BT_1365 DUF3127 domain-containing protein, Bacteroides thetaiotaomicron [Q8A809]

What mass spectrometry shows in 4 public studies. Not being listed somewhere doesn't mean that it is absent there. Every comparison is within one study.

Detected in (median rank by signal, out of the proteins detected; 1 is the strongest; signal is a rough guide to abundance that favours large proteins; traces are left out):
cultured cells (Bacteroides thetaiotaomicron with Agathobacter rectalis)	#230 of 2000 (1 study)
cultured cells	#280 of 1900 (4 studies, 220 to 450)

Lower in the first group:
Bacteroides thetaiotaomicron VPI-5482 cultures in minimal medium | egg-white protein vs glucose as sole carbon source | 2.1-fold (n=3)
Bacteroides thetaiotaomicron VPI-5482 cultures in minimal medium | mucin vs glucose as sole carbon source | 2.3-fold (n=3)
Bacteroides thetaiotaomicron VPI-5482 cultures in minimal medium | soy protein vs glucose as sole carbon source | 2.3-fold (n=3)
whole cells of Bacteroides thetaiotaomicron VPI-5482 | rokA (glucokinase) deletion vs wild type | 1.6-fold (n=5)
whole cells of Bacteroides thetaiotaomicron VPI-5482 | rokA deletion in ppGpp0 background vs ppGpp0 alone | 2-fold (n=6)